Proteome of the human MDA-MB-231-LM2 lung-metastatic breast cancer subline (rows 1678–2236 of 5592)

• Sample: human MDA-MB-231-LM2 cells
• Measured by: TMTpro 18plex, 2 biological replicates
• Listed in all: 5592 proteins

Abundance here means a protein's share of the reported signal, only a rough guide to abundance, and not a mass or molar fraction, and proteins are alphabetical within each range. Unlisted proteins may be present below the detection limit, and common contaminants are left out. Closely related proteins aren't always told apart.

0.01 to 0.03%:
• AASDHPPT [Q9NRN7]
• AATF [Q9NY61]
• ABCB7 [O75027]
• ABCC3 [O15438]
• ABCF3 [Q9NUQ8]
• ACAA2 [P42765]
• ACOT1 [Q86TX2]
• ACSL5 [Q9ULC5]
• ACSS2 [Q9NR19]
• ACTR8 [Q9H981]
• ACYP1 [P07311]
• ADNP [Q9H2P0]
• AFG2A [Q8NB90]
• AFG2B [Q9BVQ7]
• AK1 [P00568]
• AK2 [P54819]
• AK6 [Q9Y3D8]
• AKAP8 [O43823]
• AKAP8L [Q9ULX6]
• AKR1A1 [P14550]
• ALDH1L2 [Q3SY69]
• ALDH3A2 [P51648]
• ALG1 [Q9BT22]
• ANAPC4 [Q9UJX5]
• ANAPC5 [Q9UJX4]
• ANAPC7 [Q9UJX3]
• ANKMY2 [Q8IV38]
• ARFGAP2 [Q8N6H7]
• ARFIP1 [P53367]
• ARHGAP10 [A1A4S6]
• ARHGAP35 [Q9NRY4]
• ARHGAP5 [Q13017]
• ARHGEF28 [Q8N1W1]
• ARMC10 [Q8N2F6]
• ARMCX3 [Q9UH62]
• ATP5PB [P24539]
• ATP6AP1 [Q15904]
• ATP6V1H [Q9UI12]
• ATR [Q13535]
• BAG3 [O95817]
• BAIAP2L1 [Q9UHR4]
• BCAR1 [P56945]
• BCL2L1 [Q07817]
• BCLAF1 [Q9NYF8]
• BDH2 [Q9BUT1]
• BIN1 [O00499]
• BPNT2 [Q9NX62]
• BPTF [Q12830]
• BRD2 [P25440]
• BROX [Q5VW32]
• BSG [P35613]
• C11orf68 [Q9H3H3]
• C2CD2 [Q9Y426]
• CANT1 [Q8WVQ1]
• CARMIL1 [Q5VZK9]
• CASP8 [Q14790]
• CAV1 [Q03135]
• CBX3 [Q13185]
• CCDC22 [O60826]
• CCNH [P51946]
• CCZ1B [P86790]
• CD44 [P16070]
• CD9 [P21926]
• CDC123 [O75794]
• CDC73 [Q6P1J9]
• CDK5RAP3 [Q96JB5]
• CDK6 [Q00534]
• CDK7 [P50613]
• CDYL [Q9Y232]
• CENPB [P07199]
• CENPQ [Q7L2Z9]
• CERT1 [Q9Y5P4]
• CFL2 [Q9Y281]
• CHAF1B [Q13112]
• CHD1 [O14646]
• CHD3 [Q12873]
• CHUK [O15111]
• CIAO1 [O76071]
• CLGN [O14967]
• CLPP [Q16740]
• CMAS [Q8NFW8]
• CNBP [P62633]
• COG2 [Q14746]
• COG3 [Q96JB2]
• COG7 [P83436]
• COIL [P38432]
• COL12A1 [Q99715]
• COMMD5 [Q9GZQ3]
• COPE [O14579]
• COPS8 [Q99627]
• CORO1B [Q9BR76]
• CPOX [P36551]
• CRK [P46108]
• CRKL [P46109]
• CSNK1A1 [P48729]
• CSNK2A2 [P19784]
• CSRP1 [P21291]
• CSTB [P04080]
• CTCF [P49711]
• CTDSPL2 [Q05D32]
• CTPS2 [Q9NRF8]
• CTSA [P10619]
• CTSC [P53634]
• CTTN [Q14247]
• CUTA [O60888]
• CWC22 [Q9HCG8]
• CYRIB [Q9NUQ9]
• DAG1 [Q14118]
• DAP3 [P51398]
• DARS2 [Q6PI48]
• DBNL [Q9UJU6]
• DCTN3 [O75935]
• DCTN4 [Q9UJW0]
• DDX20 [Q9UHI6]
• DDX31 [Q9H8H2]
• DDX49 [Q9Y6V7]
• DDX51 [Q8N8A6]
• DHFR [P00374]
• DHX35 [Q9H5Z1]
• DHX37 [Q8IY37]
• DLST [P36957]
• DNAAF10 [Q96MX6]
• DNAJA2 [O60884]
• DNAJB6 [O75190]
• DNAJC1 [Q96KC8]
• DNAJC11 [Q9NVH1]
• DNAJC7 [Q99615]
• DOCK5 [Q9H7D0]
• DOP1B [Q9Y3R5]
• DPY19L1 [Q2PZI1]
• DPYD [Q12882]
• DTD1 [Q8TEA8]
• ECHDC1 [Q9NTX5]
• ECI2 [O75521]
• EHBP1 [Q8NDI1]
• EHHADH [Q08426]
• EIF1 [P41567]
• EIF2B2 [P49770]
• EIF2B5 [Q13144]
• EIF3G [O75821]
• EIF4G3 [O43432]
• EIF6 [P56537]
• EML4 [Q9HC35]
• EPHX1 [P07099]
• EPS15 [P42566]
• EXOC3 [O60645]
• EXOSC3 [Q9NQT5]
• EXOSC5 [Q9NQT4]
• EXOSC6 [Q5RKV6]
• FABP5 [Q01469]
• FADS2 [O95864]
• FAHD1 [Q6P587]
• FAM114A1 [Q8IWE2]
• FAM98A [Q8NCA5]
• FANCD2 [Q9BXW9]
• FARP1 [Q9Y4F1]
• FARS2 [O95363]
• FARSA [Q9Y285]
• FASTKD2 [Q9NYY8]
• FBXL18 [Q96ME1]
• FBXO22 [Q8NEZ5]
• FECH [P22830]
• FHIP2A [Q5W0V3]
• FIBP [O43427]
• FLAD1 [Q8NFF5]
• FTO [Q9C0B1]
• FUCA2 [Q9BTY2]
• FYTTD1 [Q96QD9]
• GATAD2B [Q8WXI9]
• GCA [P28676]
• GCC2 [Q8IWJ2]
• GFM2 [Q969S9]
• GFUS [Q13630]
• GGH [Q92820]
• GIPC1 [O14908]
• GLE1 [Q53GS7]
• GLG1 [Q92896]
• GMPPB [Q9Y5P6]
• GNPDA1 [P46926]
• GNS [P15586]
• GOLPH3 [Q9H4A6]
• GPRC5A [Q8NFJ5]
• GRB2 [P62993]
• GRHPR [Q9UBQ7]
• GRIPAP1 [Q4V328]
• GSR [P00390]
• GSTZ1 [O43708]
• GTF2F1 [P35269]
• GTF2F2 [P13984]
• GUSB [P08236]
• GYS1 [P13807]
• H2AX [P16104]
• HDAC1 [Q13547]
• HDAC6 [Q9UBN7]
• HEATR3 [Q7Z4Q2]
• HEATR5B [Q9P2D3]
• HEXA [P06865]
• HIBADH [P31937]
• HLTF [Q14527]
• HMBS [P08397]
• HMCES [Q96FZ2]
• HMGB2 [P26583]
• HMGB3 [O15347]
• HMGCS1 [Q01581]
• IDI1 [Q13907]
• IKBIP [Q70UQ0]
• IL18 [Q14116]
• IMPA1 [P29218]
• IMPDH1 [P20839]
• INCENP [Q9NQS7]
• INTS3 [Q68E01]
• INTS6 [Q9UL03]
• ISG15 [P05161]
• ITGA5 [P08648]
• IVD [P26440]
• KANK2 [Q63ZY3]
• KCTD12 [Q96CX2]
• KIF20B [Q96Q89]
• KIF2A [O00139]
• KIF2C [Q99661]
• KIFAP3 [Q92845]
• KLC2 [Q9H0B6]
• KPNA3 [O00505]
• KPNA4 [O00629]
• LAMB1 [P07942]
• LAMP1 [P11279]
• LARP4B [Q92615]
• LARP7 [Q4G0J3]
• LARS2 [Q15031]
• LAS1L [Q9Y4W2]
• LGALS3BP [Q08380]
• LIG4 [P49917]
• LPCAT3 [Q6P1A2]
• LRPAP1 [P30533]
• LRRC20 [Q8TCA0]
• LRRC40 [Q9H9A6]
• LRRC47 [Q8N1G4]
• LSS [P48449]
• LTN1 [O94822]
• LUC7L2 [Q9Y383]
• MAGED2 [Q9UNF1]
• MAGT1 [Q9H0U3]
• MAN2B1 [O00754]
• MAP2K2 [P36507]
• MAP7D3 [Q8IWC1]
• MAPK1 [P28482]
• MAPK14 [Q16539]
• MCTS1 [Q9ULC4]
• MCU [Q8NE86]
• ME2 [P23368]
• MED15 [Q96RN5]
• MED17 [Q9NVC6]
• MEPCE [Q7L2J0]
• METTL13 [Q8N6R0]
• MFSD10 [Q14728]
• MGA [Q8IWI9]
• MGME1 [Q9BQP7]
• MIA3 [Q5JRA6]
• MINDY3 [Q9H8M7]
• MMTAG2 [Q9BU76]
• MMUT [P22033]
• MOCS3 [O95396]
• MON1B [Q7L1V2]
• MOSPD2 [Q8NHP6]
• MPHOSPH10 [O00566]
• MRPL13 [Q9BYD1]
• MRPL15 [Q9P015]
• MRPL19 [P49406]
• MRPL37 [Q9BZE1]
• MRPL39 [Q9NYK5]
• MRPL4 [Q9BYD3]
• MRPL9 [Q9BYD2]
• MRPS2 [Q9Y399]
• MRPS22 [P82650]
• MRRF [Q96E11]
• MSTO1 [Q9BUK6]
• MT-CO2 [P00403]
• MTA1 [Q13330]
• MTIF2 [P46199]
• MTMR14 [Q8NCE2]
• MTMR6 [Q9Y217]
• MTR [Q99707]
• MUL1 [Q969V5]
• MYCBP2 [O75592]
• MYDGF [Q969H8]
• MYL12B [O14950]
• MYO19 [Q96H55]
• MYO1D [O94832]
• MYO1E [Q12965]
• NAA35 [Q5VZE5]
• NACA [Q13765]
• NANS [Q9NR45]
• NAP1L4 [Q99733]
• NAXE [Q8NCW5]
• NCDN [Q9UBB6]
• NCLN [Q969V3]
• NCOA5 [Q9HCD5]
• NDRG3 [Q9UGV2]
• NDUFAF7 [Q7L592]
• NECAP1 [Q8NC96]
• NELFCD [Q8IXH7]
• NFKB2 [Q00653]
• NHERF1 [O14745]
• NISCH [Q9Y2I1]
• NLN [Q9BYT8]
• NME7 [Q9Y5B8]
• NOA1 [Q8NC60]
• NOL10 [Q9BSC4]
• NOM1 [Q5C9Z4]
• NOP9 [Q86U38]
• NOSIP [Q9Y314]
• NSD2 [O96028]
• NSFL1C [Q9UNZ2]
• NTMT1 [Q9BV86]
• NUCB1 [Q02818]
• NUCB2 [P80303]
• NUDT16L1 [Q9BRJ7]
• NUDT5 [Q9UKK9]
• NUP37 [Q8NFH4]
• NUSAP1 [Q9BXS6]
• NUTF2 [P61970]
• OGFOD1 [Q8N543]
• OSBP [P22059]
• OSTF1 [Q92882]
• PAFAH1B2 [P68402]
• PAFAH1B3 [Q15102]
• PAIP2 [Q9BPZ3]
• PAK1IP1 [Q9NWT1]
• PALS1 [Q8N3R9]
• PANK3 [Q9H999]
• PARN [O95453]
• PARP14 [Q460N5]
• PAWR [Q96IZ0]
• PCM1 [Q15154]
• PCNT [O95613]
• PCYOX1 [Q9UHG3]
• PDCD10 [Q9BUL8]
• PDXK [O00764]
• PELO [Q9BRX2]
• PEPD [P12955]
• PFDN1 [O60925]
• PGLS [O95336]
• PGM3 [O95394]
• PGRMC2 [O15173]
• PHF6 [Q8IWS0]
• PHF8 [Q9UPP1]
• PI4K2A [Q9BTU6]
• PIK3C2A [O00443]
• PKN1 [Q16512]
• PLS1 [Q14651]
• PLXNB2 [O15031]
• PMVK [Q15126]
• POFUT1 [Q9H488]
• POGZ [Q7Z3K3]
• POLA1 [P09884]
• POLDIP2 [Q9Y2S7]
• POLDIP3 [Q9BY77]
• POLR1B [Q9H9Y6]
• POLR1E [Q9GZS1]
• POLRMT [O00411]
• POR [P16435]
• PPCS [Q9HAB8]
• PPFIA1 [Q13136]
• PPIL1 [Q9Y3C6]
• PPIL4 [Q8WUA2]
• PPL [O60437]
• PPP1R13L [Q8WUF5]
• PPP2R5E [Q16537]
• PPP4R1 [Q8TF05]
• PPP4R2 [Q9NY27]
• PPP5C [P53041]
• PPT1 [P50897]
• PPWD1 [Q96BP3]
• PRKAG1 [P54619]
• PRMT3 [O60678]
• PRPS1 [P60891]
• PRPSAP2 [O60256]
• PSMA5 [P28066]
• PSMB6 [P28072]
• PSMD10 [O75832]
• PSMD7 [P51665]
• PTGR2 [Q8N8N7]
• PTPRF [P10586]
• PURB [Q96QR8]
• PXK [Q7Z7A4]
• PYCR2 [Q96C36]
• QSOX2 [Q6ZRP7]
• RAB6A [P20340]
• RABGGTB [P53611]
• RAP2B [P61225]
• RASA3 [Q14644]
• RBM10 [P98175]
• RBM12B [Q8IXT5]
• RBM15 [Q96T37]
• RBM4 [Q9BWF3]
• RBM42 [Q9BTD8]
• RBPJ [Q06330]
• RCL1 [Q9Y2P8]
• RCN2 [Q14257]
• RCOR1 [Q9UKL0]
• RER1 [O15258]
• RETSAT [Q6NUM9]
• RFC3 [P40938]
• RIOX2 [Q8IUF8]
• RNF20 [Q5VTR2]
• ROCK1 [Q13464]
• RP2 [O75695]
• RPL22 [P35268]
• RPL27A [P46776]
• RPL31 [P62899]
• RPL37 [P61927]
• RPRD1B [Q9NQG5]
• RPS14 [P62263]
• RRS1 [Q15050]
• RSF1 [Q96T23]
• RSU1 [Q15404]
• RTCA [O00442]
• RTF2 [Q9BY42]
• S100A13 [Q99584]
• SAAL1 [Q96ER3]
• SAMD4A [Q9UPU9]
• SAP18 [O00422]
• SARS2 [Q9NP81]
• SCCPDH [Q8NBX0]
• SCYL1 [Q96KG9]
• SDHB [P21912]
• SDSL [Q96GA7]
• SEC13 [P55735]
• SEC22B [O75396]
• SEC24B [O95487]
• SEMA7A [O75326]
• SEPHS1 [P49903]
• SEPTIN10 [Q9P0V9]
• SFN [P31947]
• SFXN1 [Q9H9B4]
• SLC16A7 [O60669]
• SLC25A12 [O75746]
• SLX9 [Q9NSI2]
• SMARCE1 [Q969G3]
• SMC6 [Q96SB8]
• SMG1 [Q96Q15]
• SMN1 [Q16637]
• SNRPD2 [P62316]
• SNU13 [P55769]
• SNX5 [Q9Y5X3]
• SNX9 [Q9Y5X1]
• SOD2 [P04179]
• SPATA20 [Q8TB22]
• SPATS2L [Q9NUQ6]
• SPCS3 [P61009]
• SPDL1 [Q96EA4]
• SPECC1L [Q69YQ0]
• SPG7 [Q9UQ90]
• SPTBN2 [O15020]
• SRP14 [P37108]
• SRRM1 [Q8IYB3]
• SRSF3 [P84103]
• SRSF9 [Q13242]
• SSH3 [Q8TE77]
• STIM1 [Q13586]
• STK10 [O94804]
• STOM [P27105]
• STOML2 [Q9UJZ1]
• STRIP1 [Q5VSL9]
• STX5 [Q13190]
• SUMF2 [Q8NBJ7]
• SURF4 [O15260]
• SVIL [O95425]
• SWAP70 [Q9UH65]
• TANC1 [Q9C0D5]
• TANC2 [Q9HCD6]
• TASOR [Q9UK61]
• TBC1D23 [Q9NUY8]
• TBC1D5 [Q92609]
• TBCA [O75347]
• TBL2 [Q9Y4P3]
• TBRG4 [Q969Z0]
• TDP1 [Q9NUW8]
• TEX264 [Q9Y6I9]
• TFB2M [Q9H5Q4]
• TGFB1I1 [O43294]
• THG1L [Q9NWX6]
• TIMM13 [Q9Y5L4]
• TIMM8B [Q9Y5J9]
• TIPRL [O75663]
• TMA16 [Q96EY4]
• TMEM161A [Q9NX61]
• TMEM245 [Q9H330]
• TMEM33 [P57088]
• TMEM87A [Q8NBN3]
• TMTC3 [Q6ZXV5]
• TNS3 [Q68CZ2]
• TOE1 [Q96GM8]
• TOLLIP [Q9H0E2]
• TOR1AIP1 [Q5JTV8]
• TOX4 [O94842]
• TP53BP1 [Q12888]
• TPMT [P51580]
• TRA2B [P62995]
• TRAPPC6B [Q86SZ2]
• TRAPPC9 [Q96Q05]
• TRIM24 [O15164]
• TRIM47 [Q96LD4]
• TRMT1L [Q7Z2T5]
• TSC2 [P49815]
• TSEN34 [Q9BSV6]
• TSN [Q15631]
• TTLL12 [Q14166]
• TUBB3 [Q13509]
• TWF2 [Q6IBS0]
• TXNDC17 [Q9BRA2]
• TXNIP [Q9H3M7]
• TXNL1 [O43396]
• TYMS [P04818]
• UBE4B [O95155]
• UBFD1 [O14562]
• UBQLN4 [Q9NRR5]
• UBXN7 [O94888]
• UCHL3 [P15374]
• UFSP2 [Q9NUQ7]
• UQCRB [P14927]
• USP34 [Q70CQ2]
• USP36 [Q9P275]
• USP8 [P40818]
• UTP18 [Q9Y5J1]
• UTP25 [Q68CQ4]
• UTP6 [Q9NYH9]
• VAC14 [Q08AM6]
• VAV2 [P52735]
• VCPIP1 [Q96JH7]
• VIPAS39 [Q9H9C1]
• VPS13B [Q7Z7G8]
• VPS13D [Q5THJ4]
• VPS25 [Q9BRG1]
• VPS33B [Q9H267]
• VPS45 [Q9NRW7]
• VPS51 [Q9UID3]
• WASHC2A [Q641Q2]
• WDR11 [Q9BZH6]
• WDR12 [Q9GZL7]
• WDR33 [Q9C0J8]
• WDR44 [Q5JSH3]
• WDR73 [Q6P4I2]
• WDR82 [Q6UXN9]
• XRCC4 [Q13426]
• XRN1 [Q8IZH2]
• YAP1 [P46937]
• YBX3 [P16989]
• YWHAG [P61981]
• YWHAH [Q04917]
• ZC3H14 [Q6PJT7]
• ZCCHC8 [Q6NZY4]
• ZER1 [Q7Z7L7]
• ZFC3H1 [O60293]
• ZMYM4 [Q5VZL5]
• ZNF106 [Q9H2Y7]
• ZNF185 [O15231]
• ZNF280C [Q8ND82]
• ZYX [Q15942]